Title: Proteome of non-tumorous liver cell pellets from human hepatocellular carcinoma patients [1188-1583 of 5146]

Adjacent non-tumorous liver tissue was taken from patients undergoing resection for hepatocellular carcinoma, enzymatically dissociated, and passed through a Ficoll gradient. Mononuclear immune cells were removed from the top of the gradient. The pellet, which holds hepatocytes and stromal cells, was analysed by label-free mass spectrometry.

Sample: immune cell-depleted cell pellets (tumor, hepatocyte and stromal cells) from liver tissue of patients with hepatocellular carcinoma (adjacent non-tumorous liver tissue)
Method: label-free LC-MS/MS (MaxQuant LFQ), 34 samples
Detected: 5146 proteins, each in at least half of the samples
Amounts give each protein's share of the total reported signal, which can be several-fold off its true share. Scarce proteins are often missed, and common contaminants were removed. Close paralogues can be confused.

Gene,Protein id,Share (ppm),Detected in
SFN,P31947,100,34/34
SFXN5,Q8TD22,100,34/34
PREP,P48147,100,34/34
H3BN98,H3BN98,100,33/34
TUBA4A,P68366,100,34/34
GSTM3,P21266,100,34/34
DUSP23,Q9BVJ7,100,34/34
BBOX1,O75936,99,32/34
MYH11,P35749,99,34/34
ATP5MK,Q96IX5,99,34/34
FAHD1,Q6P587,99,34/34
DNPEP,Q9ULA0,99,34/34
NDUFAF2,Q8N183,99,34/34
TIMM44,O43615,99,34/34
TBL2,Q9Y4P3,98,34/34
MYLK,Q15746,98,34/34
IDH3B,O43837,98,34/34
GMDS,O60547,98,34/34
DDX6,P26196,98,34/34
ARF6,P62330,98,34/34
NUDC,Q9Y266,98,34/34
STIP1,P31948,98,34/34
BPNT1,O95861,98,34/34
MVP,Q14764,97,34/34
MVK,Q03426,97,34/34
SNTB1,Q13884,97,34/34
RAB10,P61026,97,34/34
PSMC1,P62191,96,34/34
C1QC,P02747,96,34/34
PGAM5,Q96HS1,96,34/34
SEC13,P55735,95,34/34
STARD10,Q9Y365,95,32/34
HK1,P19367,95,34/34
CAPN2,P17655,95,34/34
UBA6,A0AVT1,95,34/34
HARS1,P12081,95,31/34
PSMC6,P62333,95,34/34
SET/SETSIP,Q01105,95,34/34
LGALS3BP,Q08380,94,34/34
MT-ATP6,P00846,94,33/34
YWHAH,Q04917,94,34/34
DNM1L,O00429,94,34/34
SEPTIN7,Q16181,93,34/34
ACOX3,O15254,93,34/34
ECHDC1,Q9NTX5,93,34/34
HEBP1,Q9NRV9,93,34/34
SERPINB9,P50453,93,34/34
RPL23A,P62750,93,34/34
LIMS1,P48059,93,34/34
NDUFV2,P19404,93,34/34
COQ5,Q5HYK3,93,34/34
SNRPD1,P62314,93,34/34
RPS29,P62273,93,34/34
HDHD5,Q9BXW7,92,34/34
ITGB2,P05107,92,34/34
DNPH1,O43598,92,34/34
UAP1,Q16222,92,33/34
GRN,P28799,92,34/34
FLOT2,Q14254,92,34/34
PTPA,Q15257,92,34/34
NQO2,P16083,92,34/34
PCMT1,P22061,91,34/34
GLRX,P35754,91,34/34
COX18,Q8N8Q8,91,30/34
GNE,Q9Y223,90,33/34
CPOX,P36551,90,34/34
ATAD3A,Q9NVI7,90,34/34
WASHC5,Q12768,90,34/34
IGF2R,P11717,90,34/34
NCLN,Q969V3,90,34/34
ARMT1,Q9H993,90,33/34
LAMP2,P13473,90,34/34
RUVBL1,Q9Y265,90,34/34
PITPNA,Q00169,89,34/34
SBDS,Q9Y3A5,89,34/34
SCLY,Q96I15,89,34/34
COQ6,Q9Y2Z9,89,34/34
RPS15,P62841,89,34/34
TNPO3,Q9Y5L0,89,34/34
FMC1/LUC7L2,Q96HJ9,89,34/34
MYO1D,O94832,89,34/34
DCTN1,Q14203,89,34/34
IPO7,O95373,88,34/34
PPCS,Q9HAB8,88,34/34
TSPO,P30536,88,34/34
COASY,Q13057,88,34/34
NLN,Q9BYT8,88,34/34
NARS1,O43776,88,34/34
SSR1,P43307,88,34/34
GLB1,P16278,88,34/34
NSFL1C,Q9UNZ2,87,34/34
CYBB,P04839,87,34/34
HACL1,Q9UJ83,87,34/34
RPS21,P63220,87,34/34
PDCD6,O75340,87,34/34
ANP32A,P39687,87,34/34
COL18A1,P39060,87,34/34
DPYD,Q12882,87,34/34
SNX5,Q9Y5X3,87,34/34
TMBIM6,P55061,87,34/34
GNB2,P62879,86,34/34
ABCA6,Q8N139,86,34/34
ELOC,Q15369,86,34/34
GMPPB,Q9Y5P6,86,34/34
GFUS,Q13630,86,34/34
EEFSEC,P57772,86,34/34
AP2S1,P53680,86,34/34
TNPO1,Q92973,86,34/34
NAT8,Q9UHE5,86,33/34
COL4A1,P02462,86,34/34
ACSL3,O95573,86,34/34
PTPN6,P29350,86,34/34
HMGCS1,Q01581,85,34/34
SKP1,P63208,85,34/34
CNPY2,F8VXJ7,85,34/34
RTN3,O95197,85,32/34
FLII,Q13045,85,34/34
AP1M1,Q9BXS5,85,34/34
GSPT1,P15170,85,34/34
ASGR2,P07307,85,32/34
TMED5,Q9Y3A6,85,33/34
AHCYL1,O43865,85,34/34
NCKAP1,Q9Y2A7,85,34/34
LGALS3,P17931,84,34/34
DBNL,Q9UJU6,84,34/34
POLDIP2,Q9Y2S7,84,34/34
ARPC3,O15145,84,34/34
EIF3F,O00303,84,34/34
ST6GAL1,P15907,84,34/34
STT3B,Q8TCJ2,84,34/34
AMBP,P02760,84,34/34
PICALM,Q13492,84,34/34
SRP9,P49458,83,34/34
TIMM8A,O60220,83,34/34
SNU13,P55769,83,34/34
GARS1,P41250,83,34/34
HOGA1,Q86XE5,83,34/34
SEC23IP,Q9Y6Y8,83,34/34
PDGFRB,P09619,83,33/34
RTRAF,Q9Y224,83,34/34
NDUFA5,Q16718,83,34/34
MBL2,P11226,83,34/34
ETF1,P62495,82,34/34
SRI,P30626,82,34/34
FBLN1,P23142,82,34/34
KTN1,Q86UP2,82,34/34
POFUT1,Q9H488,81,34/34
MGST2,Q99735,81,34/34
SRP72,O76094,81,34/34
MCEE,Q96PE7,81,34/34
CDK5RAP3,Q96JB5,80,34/34
PLA2G12B,Q9BX93,80,34/34
EIF3D,O15371,80,34/34
GDI1,P31150,80,34/34
AP3B1,O00203,80,34/34
KRT19,P08727,80,34/34
RSU1,Q15404,80,34/34
RER1,O15258,80,33/34
TPSAB1,Q15661,80,34/34
OSBP,P22059,80,34/34
TIMM13,Q9Y5L4,80,34/34
CSDE1,O75534,80,34/34
RECQL,P46063,79,34/34
PSMB6,P28072,79,34/34
CLPTM1,O96005,79,33/34
SF3A1,Q15459,79,34/34
GMPPA,Q96IJ6,79,34/34
DKC1,O60832,78,34/34
SPTBN2,O15020,78,34/34
PNPT1,Q8TCS8,78,34/34
PRPF19,Q9UMS4,78,34/34
PGRMC2,O15173,78,34/34
LYPLA1,O75608,77,34/34
ADAR,P55265,77,34/34
IBA57,Q5T440,76,34/34
LAMA5,O15230,76,34/34
GRB2,P62993,76,34/34
ATP6V1B2,P21281,76,34/34
AGPS,O00116,76,34/34
SEPHS2,Q99611,76,34/34
CTSA,P10619,76,34/34
CAB39,Q9Y376,75,34/34
SF3A3,Q12874,75,34/34
DUSP3,P51452,75,34/34
CUL4A,Q13619,75,34/34
NUDT21,O43809,75,34/34
EIF2S2,P20042,75,34/34
GPAM,Q9HCL2,75,34/34
NDUFB4,O95168,75,34/34
SRP68,Q9UHB9,75,34/34
SEC24A,O95486,75,33/34
ACSL4,O60488,75,34/34
COQ9,O75208,75,34/34
ANKFY1,Q9P2R3,75,34/34
PPP1R7,Q15435,75,34/34
RCN1,Q15293,74,34/34
KCTD12,Q96CX2,74,34/34
SLC4A2,P04920,74,23/34
ASMTL,O95671,74,34/34
RPS6KA3,P51812,74,34/34
ABCB7,O75027,74,34/34
TXNRD1,Q16881,74,34/34
BCAP31,P51572,74,34/34
SPCS3,P61009,74,34/34
ATP1B1,P05026,73,34/34
FN3K,Q9H479,73,34/34
ARSL,P51690,73,33/34
VPS26A,O75436,73,34/34
COPS2,P61201,73,34/34
PLPBP,O94903,73,34/34
CYP3A5,P20815,73,32/34
CISD2,Q8N5K1,73,34/34
FAM162A,Q96A26,73,34/34
CISD3,P0C7P0,72,34/34
UQCRH/UQCRHL,P07919,72,34/34
HNRNPUL1,Q9BUJ2,72,34/34
TMEM97,Q5BJF2,72,33/34
NDUFB9,Q9Y6M9,72,34/34
LPCAT3,Q6P1A2,72,34/34
PRCP,P42785,72,34/34
USP7,Q93009,72,34/34
PSMD4,P55036,72,34/34
SCO1,O75880,71,34/34
MMAA,Q8IVH4,71,34/34
TFR2,Q9UP52,71,34/34
KRT7,P08729,71,33/34
PAFAH1B1,P43034,71,34/34
BCKDK,O14874,71,34/34
CNN3,Q15417,71,34/34
PARVA,Q9NVD7,71,34/34
SEL1L,Q9UBV2,70,34/34
LETM1,O95202,70,34/34
GNAS,P63092,70,34/34
PFKFB1,P16118,70,33/34
STRAP,Q9Y3F4,70,34/34
DEK,P35659,70,34/34
GCAT,O75600,70,34/34
APOL2,Q9BQE5,70,34/34
LRRC59,Q96AG4,69,34/34
PPP1CB,P62140,69,34/34
AFMID,Q63HM1,69,33/34
MAN2A1,Q16706,69,34/34
SLCO1B1,Q9Y6L6,69,34/34
COPS4,Q9BT78,69,34/34
EEF1B2,P24534,69,34/34
RBMX,P38159,69,34/34
STEAP3,Q658P3,69,33/34
L2HGDH,Q9H9P8,69,34/34
DNAJA3,Q96EY1,69,34/34
SYNJ2BP,P57105,69,33/34
MAP2K2,P36507,69,34/34
ELOB,Q15370,68,34/34
DCTN2,Q13561,68,34/34
ABCB1,P08183,68,34/34
AGK,Q53H12,68,34/34
GK/GK3,P32189,68,34/34
EIF5,P55010,68,34/34
BCO2,Q9BYV7,68,33/34
COX7C,P15954,68,34/34
RPLP1,P05386,68,32/34
LYPLA2,O95372,68,34/34
ELAVL1,Q15717,68,34/34
RPL38,P63173,68,34/34
TM9SF2,Q99805,68,34/34
CPPED1,Q9BRF8,67,34/34
TXNL1,O43396,67,34/34
ERLIN1,O75477,67,34/34
LPP,Q93052,67,33/34
UBE2I,P63279,67,34/34
PEX11B,O96011,67,34/34
API5,Q9BZZ5,67,34/34
MYO6,Q9UM54,67,34/34
IDE,P14735,67,34/34
DPP7,Q9UHL4,67,34/34
RO60,P10155,67,34/34
CYP20A1,Q6UW02,67,34/34
MAT2B,Q9NZL9,66,34/34
AGT,P01019,66,34/34
FHL1,Q13642,66,34/34
EIF4G2,P78344,66,34/34
RPRD1B,Q9NQG5,66,33/34
MACROD1,Q9BQ69,66,34/34
ADHFE1,Q8IWW8,66,34/34
EHD1,Q9H4M9,66,34/34
CAVIN2,O95810,66,34/34
MAP4,P27816,66,34/34
NDUFB7,P17568,66,34/34
BCS1L,Q9Y276,65,34/34
PARP9,Q8IXQ6,65,34/34
RPL36,Q9Y3U8,65,32/34
TBRG4,Q969Z0,65,34/34
DARS2,Q6PI48,65,34/34
PSMC3,P17980,65,34/34
PIK3AP1,Q6ZUJ8,65,34/34
AIMP1,Q12904,65,34/34
SERPINA4,P29622,65,33/34
COL1A2,P08123,65,34/34
MTX2,O75431,65,34/34
HLA-DRB1,P01911,65,34/34
LRPAP1,P30533,65,34/34
UPF1,Q92900,65,34/34
PPP2CB,P62714,64,34/34
NUDT5,Q9UKK9,64,34/34
UBE2L3/UBE2L5,P68036,64,34/34
LRRC47,Q8N1G4,64,34/34
OGN,P20774,64,33/34
CYP4V2,Q6ZWL3,64,34/34
GTF2I,P78347,64,34/34
FCGRT,P55899,64,34/34
GLG1,Q92896,64,34/34
LIPA,P38571,63,34/34
TM9SF3,Q9HD45,63,34/34
CERS2,Q96G23,63,34/34
DNAJC11,Q9NVH1,63,34/34
TWF2,Q6IBS0,63,34/34
CUL1,Q13616,63,34/34
PML,P29590,63,34/34
DNAJB11,Q9UBS4,63,34/34
CPVL,Q9H3G5,63,34/34
IDI1,Q13907,63,34/34
MAGOHB,Q96A72,63,34/34
ATP5MJ,P56378,63,33/34
ACOT1,Q86TX2,62,34/34
TFAM,Q00059,62,34/34
ABCB11,O95342,62,34/34
UMPS,P11172,62,34/34
CUL2,Q13617,62,34/34
TTPA,P49638,62,34/34
TMEM109,Q9BVC6,62,34/34
CD81,P60033,62,33/34
HEXA,P06865,62,34/34
DDI2,Q5TDH0,62,34/34
DYSF,O75923,62,34/34
PACSIN2,Q9UNF0,62,34/34
CSNK2B,P67870,61,34/34
NDUFA2,O43678,61,34/34
SNX3,O60493,61,34/34
CYB5B,O43169,61,33/34
MPDU1,O75352,61,34/34
LANCL2,Q9NS86,61,34/34
LASP1,Q14847,61,34/34
COQ8A,Q8NI60,61,34/34
RBBP9,O75884,61,34/34
ACTR1A,P61163,60,34/34
SRSF3,P84103,60,34/34
PMVK,Q15126,60,33/34
GALNT2,Q10471,60,33/34
TMEM43,Q9BTV4,60,34/34
ZC3HAV1,Q7Z2W4,60,34/34
UGT1A3,P35503,60,33/34
NARS2,Q96I59,60,34/34
FKBP5,Q13451,60,34/34
VPS26B,Q4G0F5,60,34/34
NOC3L,Q8WTT2,59,34/34
EPB41L2,O43491,59,34/34
PRKCA,P17252,59,34/34
CLPX,O76031,59,34/34
CSNK2A1/CSNK2A3,P68400,59,34/34
HDGF,P51858,59,34/34
MVD,P53602,59,34/34
CPNE1,Q99829,59,34/34
ACAD10,Q6JQN1,59,34/34
CTSC,P53634,59,34/34
RAB18,Q9NP72,59,34/34
LRBA,P50851,59,34/34
GATC,O43716,59,31/34
RMDN3,Q96TC7,59,34/34
DTYMK,P23919,59,34/34
HPCAL1,P37235,59,34/34
NUP210,Q8TEM1,59,34/34
NUP155,O75694,59,34/34
SIGMAR1,Q99720,58,34/34
FABP3,P05413,58,34/34
RSL1D1,O76021,58,34/34
BLVRA,P53004,58,34/34
MSRA,Q9UJ68,58,34/34
DDX5,P17844,58,34/34
PTGES2,Q9H7Z7,58,34/34
RBM14,Q96PK6,58,34/34
EIF3K,Q9UBQ5,58,34/34
MESD,Q14696,58,34/34
PTPRC,P08575,58,34/34
C1R,P00736,57,34/34
SHPK,Q9UHJ6,57,34/34
SFXN3,Q9BWM7,57,34/34
IMPDH2,P12268,57,34/34
TNRC18,O15417,57,33/34
DGLUCY,Q7Z3D6,57,34/34
AP3D1,O14617,57,34/34
TMEM256,Q8N2U0,57,34/34
FABP5,Q01469,57,34/34
COX17,Q14061,57,34/34
MAPRE1,Q15691,56,34/34
SEC24B,O95487,56,34/34
DDX19A/DDX19B,Q9NUU7,56,34/34
TSTD1,Q8NFU3,56,34/34